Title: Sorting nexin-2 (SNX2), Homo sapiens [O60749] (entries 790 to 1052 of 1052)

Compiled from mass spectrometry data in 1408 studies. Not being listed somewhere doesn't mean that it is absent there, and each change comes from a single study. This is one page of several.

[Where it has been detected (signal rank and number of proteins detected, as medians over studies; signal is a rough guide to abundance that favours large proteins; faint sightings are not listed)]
IMR-32 cells [no. 1800 of 3200 (1 study)]
diffuse intrinsic pontine glioma cells [no. 1600 of 2600 (1 study)]
temporal lobe [no. 1900 of 3800 (1 study)]
H1975 cells [no. 1800 of 3000 (1 study)]
exocrine pancreas parenchyma [no. 1600 of 2500 (1 study)]
right ventricle myocardium [no. 1700 of 2600 (1 study)]
D283 Med cells [no. 3200 of 9600 (1 study)]
substantia nigra [no. 2400 of 5000 (2 studies, 2300 to 2500)]
urothelial tumoroids [no. 2100 of 3800 (1 study)]
KCNR cells [no. 3100 of 8700 (1 study)]
BxPC-3 cells [no. 1900 of 3300 (3 studies, 1500 to 1900)]
CD8+ CAR-T cells [no. 2700 of 6400 (1 study)]
PEO1 cells [no. 2700 of 6300 (1 study)]
CuFi-5 cells [no. 2100 of 3700 (1 study)]
Mast97 cells [no. 3300 of 8700 (1 study)]
PeTa cells [no. 2100 of 3700 (1 study)]
prostate tumor orthograft (Homo sapiens with Mus musculus) [no. 1900 of 3100 (1 study)]
MAST109 cells [no. 3300 of 8700 (1 study)]
HD-MB03 cells [no. 2400 of 4300 (2 studies, 1900 to 2800)]
urothelial tumor cells [no. 2300 of 3700 (1 study)]
OV231 cells [no. 3200 of 7200 (1 study)]
CD4+ CAR-T cells [no. 2800 of 5100 (1 study)]
N/TERT-1 keratinocytes [no. 3300 of 6900 (1 study)]
ALL-SIL cells [no. 2300 of 3300 (1 study)]
fibroblasts (Homo sapiens with Human betaherpesvirus 5) [no. 3400 of 6900 (1 study)]
SCaBER cells [no. 3600 of 5400 (1 study)]

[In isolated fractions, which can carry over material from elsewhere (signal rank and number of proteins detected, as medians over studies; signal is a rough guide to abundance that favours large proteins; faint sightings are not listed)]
ARPE-19 cells, early endosomes [no. 93 of 2600 (1 study)]
HEK293T cells, gel filtration complex fractions [no. 86 of 1500 (1 study)]
stomach, ultrafiltrate fraction (<10 kDa) [no. 45 of 410 (1 study)]
ARPE-19 cells, late endosomes [no. 220 of 2400 (1 study)]
NCI-H358 cells in decellularized lung scaffold, extracellular matrix extract (Homo sapiens with Rattus norvegicus) [no. 250 of 3000 (1 study)]
JEG-3 cells, extracellular vesicles (Homo sapiens with Zika virus) [no. 230 of 1600 (1 study)]
HEK293F cells, cytoplasm [no. 440 of 5700 (1 study)]
786-O cells, extracellular vesicles [no. 150 of 690 (1 study)]
BEAS-2B cells, cytoplasm [no. 390 of 3800 (1 study)]
JEG-3 cells, extracellular vesicles [no. 280 of 1600 (1 study)]
foreskin fibroblasts, cytoplasm [no. 550 of 5900 (1 study)]
HBEC34-KT cells, culture medium [no. 520 of 5000 (1 study)]
spinal cord, synaptoneurosomes [no. 590 of 5500 (1 study)]
HEK293F cells, cytosol [no. 430 of 2900 (1 study)]
HEK293 cells, culture medium [no. 430 of 2500 (1 study)]
HEK293T cells, extracellular vesicles [no. 530 of 3400 (2 studies, 390 to 670)]
HEK293T cells, microsomes [no. 740 of 6400 (1 study)]
HT-1197 cells, amyloid fraction [no. 380 of 1500 (1 study)]
seminal plasma, extracellular vesicles [no. 470 of 2200 (1 study)]
kidney organoids, cellular fraction [no. 660 of 4100 (1 study)]
appendix, lysosome-enriched fraction [no. 480 of 2100 (1 study)]
metastatic melanoma tissue, extracellular vesicles [no. 810 of 6000 (1 study)]
NCCIT cells, membranes [no. 610 of 3400 (1 study)]
Huh7 cells, cytoplasm [no. 810 of 5700 (1 study)]
HEK293 cells, polysome fractions 9-10 [no. 580 of 2900 (1 study)]
bronchoalveolar lavage fluid, depleted of abundant proteins [no. 440 of 1700 (1 study)]
MIA PaCa-2 cells, soluble fraction [no. 480 of 2000 (1 study)]
IMR-90 cells, soluble fraction [no. 920 of 7100 (1 study)]
BEAS-2B cells, nucleus [no. 660 of 3600 (1 study)]
BLaER1 cells, chromatin [no. 760 of 4800 (1 study)]
breast adipose tissue, extracellular vesicles [no. 520 of 2300 (1 study)]
engineered vascular tissue, ECM-enriched extract (guanidine) [no. 990 of 7800 (1 study)]
LNCaP cells, extracellular vesicles [no. 700 of 3800 (1 study)]
HEK293 cells, soluble fraction [no. 750 of 4300 (1 study)]
K562 cells, lysosomal insoluble fraction [no. 690 of 3600 (1 study)]
aorta, anion exchange late peak [no. 470 of 1700 (1 study)]
iPSC-derived cortical neurons, insoluble fraction [no. 670 of 3200 (1 study)]
HEK293 cells, polysome fractions 11-20 [no. 570 of 2300 (1 study)]
HEK293T cells, lysosomes [no. 640 of 2700 (1 study)]
cerebral cortex, synaptoneurosomes [no. 900 of 5400 (1 study)]
K562 cells, NP-40-soluble fraction [no. 900 of 5400 (1 study)]
HEK293 cells, cytosol [no. 580 of 2200 (2 studies, 230 to 920)]
kidney organoids, extracellular matrix [no. 760 of 3500 (1 study)]
Expi293F cells, extracellular vesicles [no. 690 of 2900 (1 study)]
PANC-1 cells, extracellular vesicles [no. 660 of 2500 (1 study)]
NCI-H358 tumoroids, extracellular matrix extract [no. 660 of 2500 (1 study)]
plasma cells, cell surface [no. 780 of 3500 (1 study)]
engineered vascular tissue, soluble extract [no. 1200 of 8100 (1 study)]
BV-173 cells, cell surface [no. 680 of 2500 (1 study)]
fibroblasts, cytosol (Homo sapiens with Murine respirovirus) [no. 1100 of 5900 (1 study)]
fibroblasts, organelles (Homo sapiens with Murine respirovirus) [no. 1200 of 6700 (1 study)]
liver, microsomes [no. 890 of 3800 (1 study)]
Jurkat cells, extracellular vesicles [no. 1000 of 4600 (1 study)]
MOLM-14 cells, extracellular vesicles [no. 790 of 2800 (1 study)]
brain, sarkosyl-insoluble fraction [no. 740 of 2500 (1 study)]
HNSCC cell lines, culture medium [no. 820 of 3000 (1 study)]
K562 cells, lysosomes [no. 920 of 3700 (1 study)]
fibroblasts, cytosol [no. 1200 of 6100 (1 study)]
fibroblasts, organelles [no. 1200 of 6700 (1 study)]
HEK293 cells, mitochondria [no. 1100 of 5200 (2 studies, 940 to 1300)]
MDA-MB-231 cells, cytosol [no. 1000 of 4200 (1 study)]
brain microvascular endothelial cells, extracellular vesicles [no. 850 of 2900 (1 study)]
SU-DHL-5 cells, chromatin [no. 950 of 3400 (1 study)]
nasal epithelial cells, mucus [no. 1000 of 4000 (1 study)]
naive pluripotent stem cells, chromatin [no. 1300 of 5600 (1 study)]
bronchial epithelial cells, mucus [no. 1100 of 4000 (1 study)]
A549 cells, early endosomes (Homo sapiens with Influenza A virus) [no. 1500 of 7400 (1 study)]
iPSC-derived astrocytes, extracellular vesicles [no. 1100 of 3600 (1 study)]
LAPC-4 cells, extracellular vesicles [no. 1400 of 5600 (1 study)]
vascular smooth muscle cells, extracellular vesicles [no. 1200 of 3900 (1 study)]
retina, lysis buffer extract [no. 1300 of 4400 (1 study)]
PC-3 cells, membranes [no. 1300 of 4600 (1 study)]
IMR-5 cells, plasma membrane [no. 1300 of 4500 (1 study)]
LS1034 cells, culture medium [no. 1600 of 5700 (1 study)]
NGP cells, plasma membrane [no. 1600 of 5500 (1 study)]
angular gyrus, sarkosyl-insoluble fraction [no. 2100 of 7500 (1 study)]

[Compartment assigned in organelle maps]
cytosol (UniProt gives early endosome membrane and cell projection) [U2OS cells, NCI-H1975 cells, NCI-H727 cells, HFFF2 cells, SGBS preadipocytes]
cytoplasm (UniProt gives early endosome membrane and cell projection) [MRC-5 cells, fibroblasts]
cytosol, including cytoskeleton (UniProt gives early endosome membrane and cell projection) [HCC827 cells, MCF7 cells]

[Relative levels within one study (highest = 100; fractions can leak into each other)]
Kupffer cells 100, hepatic stellate cells 25, liver sinusoidal endothelial cells 16, hepatocytes 8
embryoid bodies 100, embryonic stem cells 43, foreskin fibroblasts 42
KOPN-8 cells cell surface 100, BEL-1 cells cell surface 90, TOM-1 cells cell surface 77, SUP-B15 cells cell surface 51, down to SEM cells cell surface 29
THP-1 cells 100, MV4-11 cells 94, RS4;11 cells 87, MM1 cells 86, down to HL-60 cells 29
HEK293T cells 100, SK-N-AS cells 66, Jurkat cells 65, CAL-33 cells 48
HEK293T cells 100, HCT116 cells 68, U2OS cells 59, RPE1 cells 49
HLE cells 100, SNU-387 cells 84, HuH-6 cells 65, HLF cells 59, down to PH5CH hepatocytes 37
HPAC cells 100, MIA PaCa-2 cells 77, Panc 10.05 cells 71, AsPC-1 cells 59, down to SW1990 cells 18
HLE cells 100, SNU-387 cells 83, Huh-6 cells 65, SNU-182 cells 59, down to PH5CH cells 36
PANC-1 cells 100, PANC-1 and stellate cell co-culture 80, pancreatic stellate cells 13
IGROV1 cells 100, OVSAHO cells 64, JHOC-5 cells 63, CaOV3 cells 61, down to KURAMOCHI cells 39
bone marrow reticulocytes 100, reticulocytes 82, red blood cells 40
fractions of neural stem cells: cytosol 100, whole 86, nucleus 19
fractions of HEK293T cells: whole 100, microsomes 81, SEC61b-positive ER membrane vesicles 54
fractions of aorta: anion exchange late peak 100, whole extract 57, heparin cation exchange peak 15
fractions of MDA-MB-231 cells: small extracellular vesicles 100, large extracellular vesicles 63, motile vesicles 55, blebbisomes 48

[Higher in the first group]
human A549 lung carcinoma cells (lysate); actinomycin D + nutlin-3a vs untreated: 2.3x (n=3)
human Calu-3 cells; SARS-CoV-2 infection (24 h) vs mock: 1.3x (n=3)
engineered cardiac microtissues from human embryonic stem cell-derived cardiomyocytes and fibroblasts; hESC-macrophage engraftment vs no macrophages, day 3: 2.7x (n=7)
engineered cardiac microtissues from human embryonic stem cell-derived cardiomyocytes and fibroblasts; hESC-macrophage engraftment vs no macrophages, day 14: 1.6x (n=9)
embryoid bodies differentiated from human HS980 embryonic stem cells vs human HS980 embryonic stem cells; embryoid body differentiation vs undifferentiated stem cells: 2.3x (n=3)
nuclear fraction of primary human foreskin fibroblasts; HSV-1 RF (3 h) vs mock: 3x (n=3)
patient-derived GNS166 glioma stem cells cultured as adherent neural stem cell cultures; 5 µM FRB44 vs untreated: 1.6x (n=4)
patient-derived GNS166 glioma stem cells cultured as adherent neural stem cell cultures; 5 µM FRB56 vs untreated: 1.6x (n=4)
human HL-60 acute myeloid leukemia cells; venetoclax-azacitidine resistant subline vs parental: 1.8x (n=4)
human hTERT RPE-1 retinal pigment epithelial cells; ionizing radiation-induced senescence vs proliferating cells: 1.5x (n=4)
induced hepatocytes differentiated from human iPSCs in culture vs human induced pluripotent stem cells; induced hepatocytes vs iPSCs, both control: 1.9x (n=5)
human jejunal enteroids derived from adult stem cells; apical-out suspension culture vs Matrigel culture, both in differentiation medium for 6 days: 1.7x (n=4)
monocyte-derived myeloid cells from healthy human blood donors vs monocytes from healthy human blood donors; M2 macrophages vs monocytes: 1.6x (n=3)
primary human monocyte-derived macrophages differentiated in vitro from blood CD14+ monocytes; M2a (M-CSF, then IL-4 and IL-13) vs M1 (GM-CSF, then LPS and IFN-γ): 2.9x (n=4)
human ReNcell neural stem cells differentiated into neurons; day 18 vs day 0 of neuronal induction, 2D culture: 1.3x (n=2)
human SH-SY5Y neuroblastoma cells; retinoic acid (7 days) vs vehicle: 1.5x (n=3)

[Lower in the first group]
human 22Rv1 prostate cancer cells vs human RWPE-1 benign prostate epithelial cells; 22Rv1 prostate cancer cells vs benign RWPE-1 cells, both in MEM: 1.6x (n=3)
extracellular vesicles isolated from human amniotic fluid; term vs second trimester gestation: 1.8x (n=6)
primary B cells isolated from human peripheral blood and cultured; EBV infection (2 days) vs uninfected: 1.4x (n=3)
primary B cells isolated from human peripheral blood and cultured; EBV infection (4 days) vs uninfected: 1.9x (n=3)
primary B cells isolated from human peripheral blood and cultured; EBV infection (7 days) vs uninfected: 2.2x (n=3)
primary B cells isolated from human peripheral blood and cultured; EBV infection (14 days) vs uninfected: 2.7x (n=3)
primary B cells isolated from human peripheral blood and cultured; EBV infection (28 days) vs uninfected: 3x (n=3)
sorted CD14++CD16- classical blood monocytes of adults; ARDS vs healthy control: 2.3x (n=4)
primary chronic lymphocytic leukemia B cells from peripheral blood of patients, cultured ex vivo; 96 h after BCR stimulation vs before stimulation: 1.7x (n=6)
cortical neurons differentiated from human induced pluripotent stem cells vs neural progenitor cells differentiated from human induced pluripotent stem cells; neurons vs neural progenitor cells: 2x (n=6)
cultured human cells; STM METTL3 inhibitor vs DMSO: 1.4x (n=4)
microdissected parenchymal regions of pancreas from pancreatic ductal adenocarcinoma patients; neoplastic parenchyma vs histologically healthy acinar parenchyma: 1.5x (n=9)
lysosomes purified from human HEK293T cells; LYSET knockout vs wild type: 5.2x (n=3)
human HFFF-TERT fibroblasts; MG132 (from 2 h after infection) vs no MG132, in vaccinia virus infection at 12 h: 1.3x (n=3)
human hiPSC-derived Ngn2-induced neurons vs human hiPSCs; Ngn2-induced neurons (18 days) vs hiPSCs: 1.5x (n=2)
human induced pluripotent stem cells 201B7 vs human dermal fibroblasts HDF1388 in culture; iPSC 201B7 vs parental dermal fibroblasts: 4x (n=3)
human induced pluripotent stem cells differentiated into keratinocytes in culture; passage 0 vs day 17 of differentiation: 1.5x (n=5)
human Ff-I01 iPSCs differentiated into hepatocyte-like cells in 2D culture; day 7 of differentiation vs day 0 iPSCs: 2x (n=3)
human Ff-I01 iPSCs differentiated into hepatocyte-like cells in 2D culture; day 9 of differentiation vs day 0 iPSCs: 1.4x (n=3)
human Ff-I01 iPSCs differentiated into hepatocyte-like cells in 2D culture; day 11 of differentiation vs day 0 iPSCs: 1.4x (n=3)
human Ff-I01 iPSCs differentiated into hepatocyte-like cells in 2D culture; day 17 of differentiation vs day 0 iPSCs: 1.4x (n=2)
human MO3.13 oligodendroglial cell line; PMA vs untreated: 1.7x (n=3)
in vitro polarized macrophages derived from blood monocytes of healthy donors; M1 polarization (LPS + IFN-gamma) vs M2 polarization (IL-4 + IL-13): 1.8x (n=3)
human PaTu-8902 pancreatic cancer cells; 500 nM brequinar (7 days) vs DMSO: 1.6x (n=3)
human PaTu-8902 pancreatic cancer cells; 5 uM brequinar (7 days) vs DMSO: 1.5x (n=3)
human erythrocytes isolated from peripheral blood vs human circulating reticulocytes isolated from peripheral blood; erythrocytes vs circulating reticulocytes: 1.9x (n=4)
skin biopsies of human volunteers and psoriasis patients; psoriatic lesional skin vs healthy skin: 1.6x (n=5)
formalin-fixed paraffin-embedded soft tissue sarcoma tumours from patients; leiomyosarcoma vs undifferentiated pleomorphic sarcoma: 2.1x (n=10)
formalin-fixed paraffin-embedded soft tissue sarcoma tumours from patients; synovial sarcoma vs undifferentiated pleomorphic sarcoma: 1.7x (n=8)
sonicate fluid from arthroplasty components removed at revision surgery from people; periprosthetic joint infection vs non-infectious arthroplasty failure: 2.2x (n=24)

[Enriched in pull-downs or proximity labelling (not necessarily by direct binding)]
streptavidin pull-downs from human 16HBE bronchial epithelial cells; CAR-BirA BioID vs control construct: 11x (n=4)
streptavidin pull-downs from human A2780 ovarian cancer cells expressing mycBirA*; mycBirA*-Rab11a vs mycBirA* alone: 5.3x (n=4)
streptavidin pull-downs from human A2780 ovarian cancer cells expressing mycBirA*; mycBirA*-Rab25 vs mycBirA* alone: 5.3x (n=4)
anti-HA immunoprecipitates from human ARPE19 cells with doxycycline-inducible CLN3-HA; CLN3-HA pull-down under starvation vs control pull-down: 5.6x (n=3)
streptavidin pull-downs from human cells expressing miniTurbo-OPTN-GFP; biotin labeling vs no biotin, both after bafilomycin A1 pretreatment: 4.4x (n=4)
immunoprecipitates from DSP-crosslinked human HCT116 cells; anti-Protrudin immunoprecipitation vs no-antibody control: 2.2x (n=3)
anti-FLAG pull-downs from human HEK293 cells; FLAG-ACAD11 pull-down vs empty vector control pull-down: 2.3x (n=5)
BirA*-FLAG bait BioID streptavidin pull-downs from human Flp-In T-REx 293 cells; Kir2.1 Δ314-315 mutant BioID vs transmembrane control BioID: 7.3x (n=3)
GFP-Trap pull-downs from human HEK-293 T-REx Flp-In cells; GFP-METTL9 pull-down vs GFP alone: 6.8x (n=3)
streptavidin pull-downs of biotinylated proteins from human HEK293 cells; TurboID-CFTR WT pull-down vs non-transfected cells: 3.6x (n=4)
anti-GFP pull-downs from human HEK293 cells; GFP-NRBP1 pull-down vs wild-type cells (no GFP), untreated: 2x (n=5, technical repeats)
pull-downs with recombinant K57A-Rlig1 from lysates of human HEK293 Rlig1-knockout cells vs pull-downs with beads alone from lysates of human HEK293 Rlig1-knockout cells; K57A-Rlig1 pull-down vs bead control, unstressed cells: 6x (n=3)
antibody-guided proximity-labeling pull-downs from human HEK293T cells; anti-SSBP1 antibody vs control IgG: quantified only in SSBP1 antibody (n=3)
streptavidin pull-downs from human HEK293T cells transiently expressing BirA* fusion proteins; BirA*-PHF21A pull-down vs BirA*-NLS: 2.9x (n=3)
immunoprecipitates from RIPK2-knockout human HEK293T cells transfected with RIPK2 constructs; anti-FLAG pull-down of 3xFLAG-RIPK2 vs IgG control pull-down: quantified only in RIPK2-FLAG (n=4)
anti-GFP pull-downs from human HEK293T cells transiently expressing GFP-fusion proteins; GFP-TRIB2 pull-down vs GFP alone: 3.2x (n=3)
anti-FLAG pull-downs from human HEK293T cells co-expressing FICD and PLD3; FICD-FLAG pull-down vs untagged FICD control: 2.1x (n=3)
streptavidin pull-downs of biotinylated proteins from human HEK293T cells; split TurboID tau repeat domain proximity labeling vs mock transfection: quantified only in split TurboID TauRD (n=6)
anti-FLAG pull-downs from human MDA-MB-231 cells; Flag-UBL3 pull-down vs Flag empty vector: quantified only in Flag-UBL3 (n=3)
anti-FLAG pull-downs from human MDA-MB-231 cells; Flag-UBL3 pull-down vs Flag-UBL3 C113/114A mutant pull-down: quantified only in Flag-UBL3 (n=3)
streptavidin pull-downs from human NB4 promyelocytic leukemia cells differentiated with ATRA for 7 days; BirA-KINDLIN3 vs wild type, both with biotin: 25x (n=3)
streptavidin pull-downs from a human pancreatic cell line (KP4, Suit-2 or h6c7) expressing BirA* constructs; BirA*-KRasG12V pull-down vs BirA* alone, cells on plastic dishes: 2.3x (n=3)
biotin-neutravidin enrichments of photo-crosslinked, clicked proteins from human SJSA-1 osteosarcoma cells; probe PP-2 vs parent compound without probe: 2.6x (n=4)
anti-FLAG pull-downs from human U87-MG glioblastoma cells stably expressing NCOA7-AS constructs; 3xFLAG-NCOA7-AS pull-down vs control pull-down: 600x (n=3)

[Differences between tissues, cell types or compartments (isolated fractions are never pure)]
Homo sapiens; embryonal carcinoma cells vs foreskin fibroblasts: 1.8x higher (n=3)
Homo sapiens A549 cells; late vs early endosomes, infected without amphotericin B: 2.5x lower (n=3)
Homo sapiens; primary adipocytes vs stromal vascular fraction: 1.6x lower (n=7)
guanidine-HCl extracts of thoracic aortic aneurysm tissue from patients; anion exchange early peak vs protein extract: 2.8x higher (n=3)
guanidine-HCl extracts of thoracic aortic aneurysm tissue from patients; heparin cation exchange peak vs protein extract: 4x lower (n=4)
archival FFPE triple-negative breast cancer tissue, laser-microdissected cellular neighborhoods; immune-enriched vs tumor-enriched cellular neighborhood: 3.4x higher (n=4)
Homo sapiens CD4+ T cells; nucleus vs cytosol, resting cells: 3.3x lower (n=3)
Homo sapiens CD4+ T cells; membrane/organelle fraction vs cytosol, resting cells: 2.3x lower (n=3)
Homo sapiens; CD8+ T cells vs B cells: 5.7x lower (n=4)
Homo sapiens cultured cells; nucleus vs cytoplasm in mock-infected cells: 35x lower (n=4)
laser-capture microdissected formalin-fixed lung tissue from humans; fibroblastic foci vs IPF alveoli: 1.9x higher (n=12)
Homo sapiens; fibroblasts vs iPSCs: 1.4x higher (n=3)
Homo sapiens foreskin fibroblasts; nuclear vs cytoplasmic fraction, mock-infected: 9.7x lower (n=3)
Homo sapiens HEK293F cells; nuclear fraction vs cytoplasmic fraction: 4.4x lower (n=4)
human HEK293T cells expressing cleavable epitope-tagged REEP5; microsomes vs cell lysate: 1.4x lower (n=3)
Homo sapiens; hepatic stellate cells vs hepatocytes: 3.5x higher (n=3)
Homo sapiens; HLE cells vs PH5CH hepatocytes: 2.2x higher (n=3)
Homo sapiens; KURAMOCHI vs OVSAHO cells: 1.6x lower (n=6)
Homo sapiens; KURAMOCHI vs CAOV3 cells: 1.5x lower (n=6)
Homo sapiens; liver sinusoidal endothelial cells vs hepatocytes: 2.1x higher (n=3)
extracellular vesicles from human MDA-MB-231 breast cancer cells; MoVes vs small EVs: 1.7x lower (n=3)
Homo sapiens; monocytes vs CD8+ T cells: 2.4x higher (n=4)
human neural stem cells; nucleus vs whole cell input: 3.9x lower (n=4)
human neural stem cells; nucleus vs cytosol: 4.7x lower (n=4)
Homo sapiens; hSYN1::dTomato+ neurons vs SOX2::EGFP+ progenitors at day 90: 1.3x lower (n=3)
Homo sapiens; stroma vs tumor epithelium: 2.3x higher (n=15)
Homo sapiens; PC3 vs 22RV1 cells, both vehicle controls in full medium: 1.9x higher (n=2)
Homo sapiens; RKO cells vs iPSCs: 1.3x higher (n=3)
Homo sapiens; whole adipose tissue vs stromal vascular fraction: 1.8x lower (n=7)

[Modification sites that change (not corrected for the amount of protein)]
K116 ubiquitination (GlyGly-Lys) (O60749): human A549-ACE2 cells; SARS-CoV-2 infection (24 h) vs mock: 1.5x higher (n=4)
K116 acetylation (O60749): human JJN3 multiple myeloma cells; KANSL2 knockout vs wild type: 1.7x lower (n=4)
K181 GlyGly(K) remnant of ubiquitin and ISG15 conjugation (O60749): lipid droplets isolated from oleic acid-treated, Mycobacterium tuberculosis-infected human THP-1 macrophages; ISG15 knockdown vs control: 3.4x lower (n=3)
K193 acetylation (O60749): human HAP1 cells; HDAC3 knockout with catalytically inactive HDAC3 vs wild type: 1.5x lower (n=3)
S117 phosphorylation (O60749): human cardiac myocytes (HCM) in culture; 10% serum (10 min) vs untreated: 1.6x higher (n=4)
S117 phosphorylation (O60749): human DLD-1 cells; 10% serum (10 min) vs untreated: 1.9x higher (n=4)
S117 phosphorylation (O60749): human HCT116 cells; Salmonella infection (30 min) vs uninfected: 3.5x higher (n=3)
S117 phosphorylation (O60749): human HCT116 cells; Salmonella infection (2 h) vs uninfected: 2.2x higher (n=3)
S117 phosphorylation (O60749): human HCT116 cells; Salmonella infection for 2 h vs 30 min: 1.5x lower (n=3)
S117 phosphorylation (O60749): human HepG2 cells; 10% serum (10 min) vs untreated: 87x higher (n=4)
S117 phosphorylation (O60749): human MIA PaCa-2 pancreatic cancer cells; MRTX1257 (24 h) vs DMSO: 1.9x higher (n=4)
S117 phosphorylation (O60749): human ML-1 cells; 10% serum (10 min) vs untreated: 54x higher (n=4)
S117 phosphorylation (O60749): human skin-derived mast cells cultured from skin; SCF (8 min) vs untreated: quantified only in SCF 8 min (n=3)
S119 phosphorylation (O60749): human A549-ACE2 cells; SARS-CoV-2 infection (24 h) vs mock: 2.2x higher (n=3)
S119 phosphorylation (O60749): FACS-sorted erythroid cells from in vitro differentiation of human CD34+ hematopoietic stem and progenitor cells; orthochromatic stage vs polychromatophilic stage: 1.7x higher (n=4)
S119 phosphorylation (O60749): human HCT116 cells; Salmonella infection (30 min) vs uninfected: 1.8x higher (n=3)
S119 phosphorylation (O60749): human HCT116 cells; Salmonella infection (2 h) vs uninfected: 2.2x higher (n=3)
S119 phosphorylation (O60749): human Jurkat T cells; activation for 6 h vs unstimulated: 2.5x higher (n=3)
S119 phosphorylation (O60749): mononuclear cells from acute myeloid leukemia patient blood, snap-frozen; overnight delay vs direct processing, both snap-frozen: 14x higher (n=2)
S119 phosphorylation (O60749): human MIA PaCa-2 pancreatic cancer cells; MRTX1257 (24 h) vs DMSO: 1.6x higher (n=4)
S119 phosphorylation (O60749): human WTC11 induced pluripotent stem cells in pluripotency medium; hypertonic shock for 5 min vs untreated control: 4.4x higher (n=4)
S185 phosphorylation (O60749): human PANC-1 pancreatic carcinoma cells; vvDD-IL2 vaccinia virus infection vs mock: 1.5x lower (n=4)
S185 phosphorylation (O60749): differentiated human SGBS adipocytes at day 12 vs human SGBS preadipocytes; differentiated adipocytes (solvent) vs preadipocytes: 5.7x lower (n=4)
S185 phosphorylation (O60749): human SW-480 colorectal adenocarcinoma cells; LB-100 (4 µM, 12 h) vs untreated: 1.9x higher (n=4)
S226 phosphorylation (O60749): human D425 medulloblastoma cells; Prostetin (250 nM, 1 h) vs DMSO, both stimulated with bFGF: 1.5x lower (n=3)
S226 phosphorylation (O60749): human pluripotent stem cells differentiating into cerebral organoids; 4 days vs 0 min of differentiation: 1.5x higher (n=4)
S277 phosphorylation (O60749): human BL-2 Burkitt lymphoma cells; 30 min anti-IgM stimulation vs unstimulated, both with DMSO solvent: 1.4x lower (n=2)
S277 phosphorylation (O60749): human retinal pigment epithelial cells; okadaic acid vs untreated: 2.2x higher (n=3)
S277 phosphorylation (O60749): human pluripotent stem cells differentiating into cerebral organoids; 8 days vs 0 min of differentiation: 1.4x lower (n=4)
S277 phosphorylation (O60749): human SW-480 colorectal adenocarcinoma cells; LB-100 (4 µM, 12 h) vs untreated: 3x higher (n=4)
T104 phosphorylation (O60749): human BL-2 Burkitt lymphoma cells; 30 min anti-IgM stimulation vs unstimulated, both with DMSO solvent: 1.5x higher (n=2)
T104 phosphorylation (O60749): human BT-474 cells; 10% serum (10 min) vs untreated: 22x higher (n=4)
T104 phosphorylation (O60749): human cardiac myocytes (HCM) in culture; 10% serum (10 min) vs untreated: 4.2x higher (n=4)
T104 phosphorylation (O60749): human DLD-1 cells; 10% serum (10 min) vs untreated: 17x higher (n=4)
T104 phosphorylation (O60749): human ML-1 cells; 10% serum (10 min) vs untreated: 15x higher (n=4)
T104 phosphorylation (O60749): differentiated human SGBS adipocytes at day 12; 2 µM rosiglitazone vs solvent control: quantified only in rosiglitazone (n=4)
T104 phosphorylation (O60749): differentiated human SGBS adipocytes at day 12 vs human SGBS preadipocytes; differentiated adipocytes (solvent) vs preadipocytes: quantified only in preadipocytes (n=4)
T104 phosphorylation (O60749): human skin-derived mast cells cultured from skin; SCF (8 min) vs untreated: 25x higher (n=3)
T104 phosphorylation (O60749): human skin-derived mast cells cultured from skin; SCF (30 min) vs untreated: 26x higher (n=3)
T104 phosphorylation (O60749): human skin-derived mast cells cultured from foreskin tissue; SCF (8 min) vs untreated: 25x higher (n=3)
T104 phosphorylation (O60749): human skin-derived mast cells cultured from foreskin tissue; SCF (30 min) vs untreated: 26x higher (n=3)
T104 phosphorylation (O60749): CMAS knockout THP-1 macrophages stimulated with LPS; lipid-tethered Siglec-9 glycopolypeptide vs vehicle, both with LPS for 5 min: 1.6x higher (n=3)
T104 phosphorylation (O60749): human WM239a melanoma cells stably expressing BRAF V600E; trametinib (1 µM, 2 h) vs DMSO: 6.2x lower (n=4)